# Proteome of uninfected PMA-differentiated human THP-1 macrophages (rows 1–241 of 2413)

THP-1 is a human monocytic leukaemia cell line that becomes macrophage-like after treatment with the phorbol ester PMA. These uninfected differentiated cells serve as the baseline for studying how mycobacterial infection alters the host cell. The study centres on the kinase OXSR1, which acts downstream of WNK kinases to regulate potassium flux and thereby influences inflammasome activation.

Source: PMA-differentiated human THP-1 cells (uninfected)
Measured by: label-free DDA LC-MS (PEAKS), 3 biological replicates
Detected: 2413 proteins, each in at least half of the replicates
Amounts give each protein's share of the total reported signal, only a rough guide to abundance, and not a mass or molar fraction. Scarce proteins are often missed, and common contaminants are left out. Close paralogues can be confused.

{"gene": "ACTB", "protein": "Actin, cytoplasmic 1", "abundance (%)": 7.8}
{"gene": "CAP1", "protein": "Adenylyl cyclase-associated protein 1", "abundance (%)": 4.3}
{"gene": "VIM", "protein": "Vimentin", "abundance (%)": 2.5}
{"gene": "GSN", "protein": "Gelsolin", "abundance (%)": 1.8}
{"gene": "ENO1", "protein": "Alpha-enolase", "abundance (%)": 1.7}
{"gene": "PPIA", "protein": "Peptidyl-prolyl cis-trans isomerase A", "abundance (%)": 1.6}
{"gene": "LMNA", "protein": "Prelamin-A/C", "abundance (%)": 1.5}
{"gene": "GAPDH", "protein": "Glyceraldehyde-3-phosphate dehydrogenase", "abundance (%)": 1.3}
{"gene": "HSPA8", "protein": "Heat shock cognate 71 kDa protein", "abundance (%)": 1.2}
{"gene": "MYH9", "protein": "Myosin-9", "abundance (%)": 1.1}
{"gene": "PKM", "protein": "Pyruvate kinase PKM", "abundance (%)": 1.1}
{"gene": "LCP1", "protein": "Plastin-2", "abundance (%)": 1.1}
{"gene": "HSP90AB1", "protein": "Heat shock protein HSP 90-beta", "abundance (%)": 1}
{"gene": "H4C1", "protein": "Histone H4", "abundance (%)": 1}
{"gene": "P4HB", "protein": "Protein disulfide-isomerase", "abundance (%)": 1}
{"gene": "HSPA5", "protein": "Endoplasmic reticulum chaperone BiP", "abundance (%)": 0.98}
{"gene": "TLN1", "protein": "Talin-1", "abundance (%)": 0.95}
{"gene": "CFL1", "protein": "Cofilin-1", "abundance (%)": 0.91}
{"gene": "PDIA3", "protein": "Protein disulfide-isomerase A3", "abundance (%)": 0.84}
{"gene": "LGALS1", "protein": "Galectin-1", "abundance (%)": 0.79}
{"gene": "EEF2", "protein": "Elongation factor 2", "abundance (%)": 0.72}
{"gene": "HSP90B1", "protein": "Endoplasmin", "abundance (%)": 0.68}
{"gene": "HSPD1", "protein": "60 kDa heat shock protein, mitochondrial", "abundance (%)": 0.67}
{"gene": "MSN", "protein": "Moesin", "abundance (%)": 0.67}
{"gene": "AHNAK", "protein": "Neuroblast differentiation-associated protein AHNAK", "abundance (%)": 0.62}
{"gene": "CALR", "protein": "Calreticulin", "abundance (%)": 0.59}
{"gene": "PFN1", "protein": "Profilin-1", "abundance (%)": 0.54}
{"gene": "TAGLN2", "protein": "Transgelin-2", "abundance (%)": 0.53}
{"gene": "YWHAZ", "protein": "14-3-3 protein zeta/delta", "abundance (%)": 0.53}
{"gene": "PGK1", "protein": "Phosphoglycerate kinase 1", "abundance (%)": 0.52}
{"gene": "CLIC1", "protein": "Chloride intracellular channel protein 1", "abundance (%)": 0.51}
{"gene": "ATP5F1B", "protein": "ATP synthase F(1) complex subunit beta, mitochondrial", "abundance (%)": 0.51}
{"gene": "HNRNPA2B1", "protein": "Heterogeneous nuclear ribonucleoproteins A2/B1", "abundance (%)": 0.49}
{"gene": "ITGB2", "protein": "Integrin beta-2", "abundance (%)": 0.49}
{"gene": "LDHB", "protein": "L-lactate dehydrogenase B chain", "abundance (%)": 0.47}
{"gene": "ACTN4", "protein": "Alpha-actinin-4", "abundance (%)": 0.47}
{"gene": "HNRNPU", "protein": "Heterogeneous nuclear ribonucleoprotein U", "abundance (%)": 0.45}
{"gene": "TPI1", "protein": "Triosephosphate isomerase", "abundance (%)": 0.45}
{"gene": "HNRNPK", "protein": "Heterogeneous nuclear ribonucleoprotein K", "abundance (%)": 0.44}
{"gene": "ATP5F1A", "protein": "ATP synthase F(1) complex subunit alpha, mitochondrial", "abundance (%)": 0.43}
{"gene": "CLTC", "protein": "Clathrin heavy chain 1", "abundance (%)": 0.42}
{"gene": "CAPG", "protein": "Macrophage-capping protein", "abundance (%)": 0.41}
{"gene": "HSP90AA1", "protein": "Heat shock protein HSP 90-alpha", "abundance (%)": 0.4}
{"gene": "NCL", "protein": "Nucleolin", "abundance (%)": 0.39}
{"gene": "ARHGDIB", "protein": "Rho GDP-dissociation inhibitor 2", "abundance (%)": 0.37}
{"gene": "HSPB1", "protein": "Heat shock protein beta-1", "abundance (%)": 0.35}
{"gene": "HNRNPA1", "protein": "Heterogeneous nuclear ribonucleoprotein A1", "abundance (%)": 0.35}
{"gene": "PRDX1", "protein": "Peroxiredoxin-1", "abundance (%)": 0.35}
{"gene": "DBI", "protein": "Acyl-CoA-binding protein", "abundance (%)": 0.34}
{"gene": "ANXA2", "protein": "Annexin A2", "abundance (%)": 0.34}
{"gene": "ACTR3", "protein": "Actin-related protein 3", "abundance (%)": 0.32}
{"gene": "ANXA5", "protein": "Annexin A5", "abundance (%)": 0.32}
{"gene": "ALDOA", "protein": "Fructose-bisphosphate aldolase A", "abundance (%)": 0.32}
{"gene": "ACTN1", "protein": "Alpha-actinin-1", "abundance (%)": 0.31}
{"gene": "HSPA9", "protein": "Stress-70 protein, mitochondrial", "abundance (%)": 0.31}
{"gene": "MDH2", "protein": "Malate dehydrogenase, mitochondrial", "abundance (%)": 0.31}
{"gene": "NPM1", "protein": "Nucleophosmin", "abundance (%)": 0.3}
{"gene": "CALM2", "protein": "Calmodulin-2", "abundance (%)": 0.3}
{"gene": "H1-5", "protein": "Histone H1.5", "abundance (%)": 0.3}
{"gene": "LMNB1", "protein": "Lamin-B1", "abundance (%)": 0.3}
{"gene": "VCP", "protein": "Transitional endoplasmic reticulum ATPase", "abundance (%)": 0.29}
{"gene": "S100A4", "protein": "Protein S100-A4", "abundance (%)": 0.29}
{"gene": "IQGAP1", "protein": "Ras GTPase-activating-like protein IQGAP1", "abundance (%)": 0.29}
{"gene": "ZYX", "protein": "Zyxin", "abundance (%)": 0.28}
{"gene": "TPM3", "protein": "Tropomyosin alpha-3 chain", "abundance (%)": 0.26}
{"gene": "PGAM1", "protein": "Phosphoglycerate mutase 1", "abundance (%)": 0.24}
{"gene": "FASN", "protein": "Fatty acid synthase", "abundance (%)": 0.24}
{"gene": "STIP1", "protein": "Stress-induced-phosphoprotein 1", "abundance (%)": 0.24}
{"gene": "PPIB", "protein": "Peptidyl-prolyl cis-trans isomerase B", "abundance (%)": 0.24}
{"gene": "ANXA1", "protein": "Annexin A1", "abundance (%)": 0.24}
{"gene": "HYOU1", "protein": "Hypoxia up-regulated protein 1", "abundance (%)": 0.24}
{"gene": "EIF5A", "protein": "Eukaryotic translation initiation factor 5A-1", "abundance (%)": 0.24}
{"gene": "PDIA6", "protein": "Protein disulfide-isomerase A6", "abundance (%)": 0.23}
{"gene": "TUBB", "protein": "Tubulin beta chain", "abundance (%)": 0.23}
{"gene": "S100A11", "protein": "Protein S100-A11", "abundance (%)": 0.22}
{"gene": "RPL4", "protein": "Large ribosomal subunit protein uL4", "abundance (%)": 0.22}
{"gene": "HSPE1", "protein": "10 kDa heat shock protein, mitochondrial", "abundance (%)": 0.22}
{"gene": "FSCN1", "protein": "Fascin", "abundance (%)": 0.22}
{"gene": "RPS3", "protein": "Small ribosomal subunit protein uS3", "abundance (%)": 0.22}
{"gene": "PRDX6", "protein": "Peroxiredoxin-6", "abundance (%)": 0.22}
{"gene": "PRKDC", "protein": "DNA-dependent protein kinase catalytic subunit", "abundance (%)": 0.21}
{"gene": "RPL6", "protein": "Large ribosomal subunit protein eL6", "abundance (%)": 0.21}
{"gene": "LDHA", "protein": "L-lactate dehydrogenase A chain", "abundance (%)": 0.21}
{"gene": "CANX", "protein": "Calnexin", "abundance (%)": 0.21}
{"gene": "H2AC20", "protein": "Histone H2A type 2-C", "abundance (%)": 0.21}
{"gene": "CCT8", "protein": "T-complex protein 1 subunit theta", "abundance (%)": 0.2}
{"gene": "MYL6", "protein": "Myosin light polypeptide 6", "abundance (%)": 0.2}
{"gene": "HMGA1", "protein": "High mobility group protein HMG-I/HMG-Y", "abundance (%)": 0.2}
{"gene": "H2BC12L", "protein": "Histone H2B type F-S", "abundance (%)": 0.2}
{"gene": "XRCC6", "protein": "X-ray repair cross-complementing protein 6", "abundance (%)": 0.2}
{"gene": "RPS3A", "protein": "Small ribosomal subunit protein eS1", "abundance (%)": 0.19}
{"gene": "RPLP2", "protein": "Large ribosomal subunit protein P2", "abundance (%)": 0.19}
{"gene": "CA2", "protein": "Carbonic anhydrase 2", "abundance (%)": 0.19}
{"gene": "TXN", "protein": "Thioredoxin", "abundance (%)": 0.19}
{"gene": "HNRNPC", "protein": "Heterogeneous nuclear ribonucleoproteins C1/C2", "abundance (%)": 0.19}
{"gene": "RPSA", "protein": "Small ribosomal subunit protein uS2", "abundance (%)": 0.19}
{"gene": "UBA1", "protein": "Ubiquitin-like modifier-activating enzyme 1", "abundance (%)": 0.19}
{"gene": "GDI2", "protein": "Rab GDP dissociation inhibitor beta", "abundance (%)": 0.19}
{"gene": "RPN1", "protein": "Dolichyl-diphosphooligosaccharide--protein glycosyltransferase subunit 1", "abundance (%)": 0.18}
{"gene": "CORO1A", "protein": "Coronin-1A", "abundance (%)": 0.18}
{"gene": "HMGB1", "protein": "High mobility group protein B1", "abundance (%)": 0.18}
{"gene": "SH3BGRL3", "protein": "SH3 domain-binding glutamic acid-rich-like protein 3", "abundance (%)": 0.18}
{"gene": "EEF1G", "protein": "Elongation factor 1-gamma", "abundance (%)": 0.18}
{"gene": "CCT3", "protein": "T-complex protein 1 subunit gamma", "abundance (%)": 0.17}
{"gene": "PTPN6", "protein": "Tyrosine-protein phosphatase non-receptor type 6", "abundance (%)": 0.17}
{"gene": "GLO1", "protein": "Lactoylglutathione lyase", "abundance (%)": 0.17}
{"gene": "RNH1", "protein": "Ribonuclease inhibitor", "abundance (%)": 0.17}
{"gene": "CCT2", "protein": "T-complex protein 1 subunit beta", "abundance (%)": 0.17}
{"gene": "FABP5", "protein": "Fatty acid-binding protein 5", "abundance (%)": 0.17}
{"gene": "HNRNPM", "protein": "Heterogeneous nuclear ribonucleoprotein M", "abundance (%)": 0.17}
{"gene": "RPL10A", "protein": "Large ribosomal subunit protein uL1", "abundance (%)": 0.17}
{"gene": "RPL12", "protein": "Large ribosomal subunit protein uL11", "abundance (%)": 0.17}
{"gene": "RPS2", "protein": "Small ribosomal subunit protein uS5", "abundance (%)": 0.17}
{"gene": "FERMT3", "protein": "Fermitin family homolog 3", "abundance (%)": 0.16}
{"gene": "PGD", "protein": "6-phosphogluconate dehydrogenase, decarboxylating", "abundance (%)": 0.16}
{"gene": "GANAB", "protein": "Neutral alpha-glucosidase AB", "abundance (%)": 0.16}
{"gene": "MDH1", "protein": "Malate dehydrogenase, cytoplasmic", "abundance (%)": 0.16}
{"gene": "CCT7", "protein": "T-complex protein 1 subunit eta", "abundance (%)": 0.16}
{"gene": "PARK7", "protein": "Parkinson disease protein 7", "abundance (%)": 0.16}
{"gene": "RPL7", "protein": "Large ribosomal subunit protein uL30", "abundance (%)": 0.16}
{"gene": "SYNCRIP", "protein": "Heterogeneous nuclear ribonucleoprotein Q", "abundance (%)": 0.15}
{"gene": "ACTR2", "protein": "Actin-related protein 2", "abundance (%)": 0.15}
{"gene": "PLEC", "protein": "Plectin", "abundance (%)": 0.15}
{"gene": "PDIA4", "protein": "Protein disulfide-isomerase A4", "abundance (%)": 0.15}
{"gene": "RPL3", "protein": "Large ribosomal subunit protein uL3", "abundance (%)": 0.15}
{"gene": "YWHAB", "protein": "14-3-3 protein beta/alpha", "abundance (%)": 0.14}
{"gene": "ANXA11", "protein": "Annexin A11", "abundance (%)": 0.14}
{"gene": "MACROH2A1", "protein": "Core histone macro-H2A.1", "abundance (%)": 0.14}
{"gene": "TKT", "protein": "Transketolase", "abundance (%)": 0.14}
{"gene": "PSME1", "protein": "Proteasome activator complex subunit 1", "abundance (%)": 0.14}
{"gene": "PRDX3", "protein": "Thioredoxin-dependent peroxide reductase, mitochondrial", "abundance (%)": 0.14}
{"gene": "KPNB1", "protein": "Importin subunit beta-1", "abundance (%)": 0.14}
{"gene": "ANPEP", "protein": "Aminopeptidase N", "abundance (%)": 0.14}
{"gene": "TCP1", "protein": "T-complex protein 1 subunit alpha", "abundance (%)": 0.14}
{"gene": "LAP3", "protein": "Cytosol aminopeptidase", "abundance (%)": 0.14}
{"gene": "ANXA4", "protein": "Annexin A4", "abundance (%)": 0.14}
{"gene": "HNRNPA3", "protein": "Heterogeneous nuclear ribonucleoprotein A3", "abundance (%)": 0.14}
{"gene": "CCT5", "protein": "T-complex protein 1 subunit epsilon", "abundance (%)": 0.13}
{"gene": "EPRS1", "protein": "Bifunctional glutamate/proline--tRNA ligase", "abundance (%)": 0.13}
{"gene": "EEF1A1", "protein": "Elongation factor 1-alpha 1", "abundance (%)": 0.13}
{"gene": "PARP1", "protein": "Poly [ADP-ribose] polymerase 1", "abundance (%)": 0.13}
{"gene": "ARPC2", "protein": "Actin-related protein 2/3 complex subunit 2", "abundance (%)": 0.13}
{"gene": "RPS8", "protein": "Small ribosomal subunit protein eS8", "abundance (%)": 0.13}
{"gene": "YWHAE", "protein": "14-3-3 protein epsilon", "abundance (%)": 0.13}
{"gene": "RPL17", "protein": "Large ribosomal subunit protein uL22", "abundance (%)": 0.13}
{"gene": "CAPZA1", "protein": "F-actin-capping protein subunit alpha-1", "abundance (%)": 0.12}
{"gene": "WDR1", "protein": "WD repeat-containing protein 1", "abundance (%)": 0.12}
{"gene": "RPS18", "protein": "Small ribosomal subunit protein uS13", "abundance (%)": 0.12}
{"gene": "EEF1D", "protein": "Elongation factor 1-delta", "abundance (%)": 0.12}
{"gene": "SQOR", "protein": "Sulfide:quinone oxidoreductase, mitochondrial", "abundance (%)": 0.12}
{"gene": "RPL5", "protein": "Large ribosomal subunit protein uL18", "abundance (%)": 0.12}
{"gene": "CCT6A", "protein": "T-complex protein 1 subunit zeta", "abundance (%)": 0.12}
{"gene": "RPL7A", "protein": "Large ribosomal subunit protein eL8", "abundance (%)": 0.12}
{"gene": "FUS", "protein": "RNA-binding protein FUS", "abundance (%)": 0.12}
{"gene": "HDGF", "protein": "Hepatoma-derived growth factor", "abundance (%)": 0.12}
{"gene": "C1QBP", "protein": "Complement component 1 Q subcomponent-binding protein, mitochondrial", "abundance (%)": 0.12}
{"gene": "GSTP1", "protein": "Glutathione S-transferase P", "abundance (%)": 0.12}
{"gene": "RPS11", "protein": "Small ribosomal subunit protein uS17", "abundance (%)": 0.12}
{"gene": "RPLP0", "protein": "Large ribosomal subunit protein uL10", "abundance (%)": 0.12}
{"gene": "SERBP1", "protein": "SERPINE1 mRNA-binding protein 1", "abundance (%)": 0.12}
{"gene": "XRCC5", "protein": "X-ray repair cross-complementing protein 5", "abundance (%)": 0.12}
{"gene": "CCT4", "protein": "T-complex protein 1 subunit delta", "abundance (%)": 0.12}
{"gene": "SAMHD1", "protein": "Deoxynucleoside triphosphate triphosphohydrolase SAMHD1", "abundance (%)": 0.12}
{"gene": "HSPA4", "protein": "Heat shock 70 kDa protein 4", "abundance (%)": 0.12}
{"gene": "RPS12", "protein": "Small ribosomal subunit protein eS12", "abundance (%)": 0.11}
{"gene": "PPIF", "protein": "Peptidyl-prolyl cis-trans isomerase F, mitochondrial", "abundance (%)": 0.11}
{"gene": "RPS20", "protein": "Small ribosomal subunit protein uS10", "abundance (%)": 0.11}
{"gene": "SUB1", "protein": "Activated RNA polymerase II transcriptional coactivator p15", "abundance (%)": 0.11}
{"gene": "S100A6", "protein": "Protein S100-A6", "abundance (%)": 0.11}
{"gene": "GPI", "protein": "Glucose-6-phosphate isomerase", "abundance (%)": 0.11}
{"gene": "STAT1", "protein": "Signal transducer and activator of transcription 1-alpha/beta", "abundance (%)": 0.11}
{"gene": "RPS19", "protein": "Small ribosomal subunit protein eS19", "abundance (%)": 0.11}
{"gene": "VARS1", "protein": "Valine--tRNA ligase", "abundance (%)": 0.11}
{"gene": "PLIN3", "protein": "Perilipin-3", "abundance (%)": 0.11}
{"gene": "TMSB4X", "protein": "Thymosin beta-4", "abundance (%)": 0.11}
{"gene": "IDH2", "protein": "Isocitrate dehydrogenase [NADP], mitochondrial", "abundance (%)": 0.11}
{"gene": "TUFM", "protein": "Elongation factor Tu, mitochondrial", "abundance (%)": 0.11}
{"gene": "HNRNPD", "protein": "Heterogeneous nuclear ribonucleoprotein D0", "abundance (%)": 0.11}
{"gene": "PTBP1", "protein": "Polypyrimidine tract-binding protein 1", "abundance (%)": 0.11}
{"gene": "EIF4A1", "protein": "Eukaryotic initiation factor 4A-I", "abundance (%)": 0.11}
{"gene": "DPYSL2", "protein": "Dihydropyrimidinase-related protein 2", "abundance (%)": 0.11}
{"gene": "RPS9", "protein": "Small ribosomal subunit protein uS4", "abundance (%)": 0.11}
{"gene": "LGALS3", "protein": "Galectin-3", "abundance (%)": 0.11}
{"gene": "SFPQ", "protein": "Splicing factor, proline- and glutamine-rich", "abundance (%)": 0.1}
{"gene": "PCBP1", "protein": "Poly(rC)-binding protein 1", "abundance (%)": 0.1}
{"gene": "HADHA", "protein": "Trifunctional enzyme subunit alpha, mitochondrial", "abundance (%)": 0.1}
{"gene": "ARPC1B", "protein": "Actin-related protein 2/3 complex subunit 1B", "abundance (%)": 0.1}
{"gene": "HNRNPL", "protein": "Heterogeneous nuclear ribonucleoprotein L", "abundance (%)": 0.1}
{"gene": "RPS14", "protein": "Small ribosomal subunit protein uS11", "abundance (%)": 0.1}
{"gene": "MIF", "protein": "Macrophage migration inhibitory factor", "abundance (%)": 0.1}
{"gene": "TALDO1", "protein": "Transaldolase", "abundance (%)": 0.099}
{"gene": "RPL18", "protein": "Large ribosomal subunit protein eL18", "abundance (%)": 0.099}
{"gene": "RPS25", "protein": "Small ribosomal subunit protein eS25", "abundance (%)": 0.099}
{"gene": "RPL23A", "protein": "Large ribosomal subunit protein uL23", "abundance (%)": 0.099}
{"gene": "BASP1", "protein": "Brain acid soluble protein 1", "abundance (%)": 0.097}
{"gene": "ZMPSTE24", "protein": "CAAX prenyl protease 1 homolog", "abundance (%)": 0.096}
{"gene": "ILF3", "protein": "Interleukin enhancer-binding factor 3", "abundance (%)": 0.096}
{"gene": "PHGDH", "protein": "D-3-phosphoglycerate dehydrogenase", "abundance (%)": 0.095}
{"gene": "RPS17", "protein": "Small ribosomal subunit protein eS17", "abundance (%)": 0.094}
{"gene": "WARS1", "protein": "Tryptophan--tRNA ligase, cytoplasmic", "abundance (%)": 0.093}
{"gene": "DHX9", "protein": "ATP-dependent RNA helicase A", "abundance (%)": 0.093}
{"gene": "PPT1", "protein": "Palmitoyl-protein thioesterase 1", "abundance (%)": 0.092}
{"gene": "RAN", "protein": "GTP-binding nuclear protein Ran", "abundance (%)": 0.091}
{"gene": "TPM4", "protein": "Tropomyosin alpha-4 chain", "abundance (%)": 0.091}
{"gene": "RACK1", "protein": "Small ribosomal subunit protein RACK1", "abundance (%)": 0.09}
{"gene": "ERP29", "protein": "Endoplasmic reticulum resident protein 29", "abundance (%)": 0.089}
{"gene": "YBX1", "protein": "Y-box-binding protein 1", "abundance (%)": 0.089}
{"gene": "RPS10", "protein": "Small ribosomal subunit protein eS10", "abundance (%)": 0.089}
{"gene": "ARPC3", "protein": "Actin-related protein 2/3 complex subunit 3", "abundance (%)": 0.088}
{"gene": "PNP", "protein": "Purine nucleoside phosphorylase", "abundance (%)": 0.088}
{"gene": "DYNC1H1", "protein": "Cytoplasmic dynein 1 heavy chain 1", "abundance (%)": 0.088}
{"gene": "SND1", "protein": "Staphylococcal nuclease domain-containing protein 1", "abundance (%)": 0.087}
{"gene": "CAPZB", "protein": "F-actin-capping protein subunit beta", "abundance (%)": 0.087}
{"gene": "YWHAQ", "protein": "14-3-3 protein theta", "abundance (%)": 0.087}
{"gene": "YARS1", "protein": "Tyrosine--tRNA ligase, cytoplasmic", "abundance (%)": 0.087}
{"gene": "EEF1B2", "protein": "Elongation factor 1-beta", "abundance (%)": 0.086}
{"gene": "CSTB", "protein": "Cystatin-B", "abundance (%)": 0.086}
{"gene": "CDC42", "protein": "Cell division control protein 42 homolog", "abundance (%)": 0.086}
{"gene": "PPP2R1A", "protein": "Serine/threonine-protein phosphatase 2A 65 kDa regulatory subunit A alpha isoform", "abundance (%)": 0.085}
{"gene": "PSMA5", "protein": "Proteasome subunit alpha type-5", "abundance (%)": 0.084}
{"gene": "ACLY", "protein": "ATP-citrate synthase", "abundance (%)": 0.083}
{"gene": "VCL", "protein": "Vinculin", "abundance (%)": 0.083}
{"gene": "KHSRP", "protein": "Far upstream element-binding protein 2", "abundance (%)": 0.083}
{"gene": "FLNB", "protein": "Filamin-B", "abundance (%)": 0.083}
{"gene": "ATP1A1", "protein": "Sodium/potassium-transporting ATPase subunit alpha-1", "abundance (%)": 0.081}
{"gene": "RPS21", "protein": "Small ribosomal subunit protein eS21", "abundance (%)": 0.081}
{"gene": "RTN4", "protein": "Reticulon-4", "abundance (%)": 0.081}
{"gene": "LMAN2", "protein": "Vesicular integral-membrane protein VIP36", "abundance (%)": 0.081}
{"gene": "RPS5", "protein": "Small ribosomal subunit protein uS7", "abundance (%)": 0.08}
{"gene": "RAC2", "protein": "Ras-related C3 botulinum toxin substrate 2", "abundance (%)": 0.08}
{"gene": "TPT1", "protein": "Translationally-controlled tumor protein", "abundance (%)": 0.08}
{"gene": "RPL8", "protein": "Large ribosomal subunit protein uL2", "abundance (%)": 0.08}
{"gene": "UQCRC1", "protein": "Cytochrome b-c1 complex subunit 1, mitochondrial", "abundance (%)": 0.08}
{"gene": "VASP", "protein": "Vasodilator-stimulated phosphoprotein", "abundance (%)": 0.079}
{"gene": "ARF3", "protein": "ADP-ribosylation factor 3", "abundance (%)": 0.079}
{"gene": "SET", "protein": "Protein SET", "abundance (%)": 0.079}
{"gene": "SSB", "protein": "Lupus La protein", "abundance (%)": 0.079}
{"gene": "TRIM25", "protein": "E3 ubiquitin/ISG15 ligase TRIM25", "abundance (%)": 0.078}
{"gene": "ARHGDIA", "protein": "Rho GDP-dissociation inhibitor 1", "abundance (%)": 0.078}
{"gene": "PSME2", "protein": "Proteasome activator complex subunit 2", "abundance (%)": 0.077}
{"gene": "RPL13", "protein": "Large ribosomal subunit protein eL13", "abundance (%)": 0.077}

The most abundant proteins are mainly cytoskeletal and actin-regulating (actin, CAP1, vimentin, gelsolin, cofilin, moesin), together with glycolytic enzymes and ER chaperones. The leukocyte integrin beta-2, plastin-2 and macrophage-capping protein reflect the myeloid origin of the cells. OXSR1 is detected, but at low abundance.